NECAP2 Adaptin ear-binding coat-associated protein 2 in Bos taurus

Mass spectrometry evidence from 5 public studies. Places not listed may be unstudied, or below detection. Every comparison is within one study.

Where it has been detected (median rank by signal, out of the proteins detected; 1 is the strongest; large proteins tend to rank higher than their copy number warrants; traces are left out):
- milk somatic cells	rank 820 of 1500 (1 study)
- myoblasts	rank 1700 of 4800 (1 study)
- kidney	rank 2100 of 5200 (1 study)
- granulosa cells	rank 2500 of 4100 (1 study)
- testis	rank 3100 of 4400 (1 study)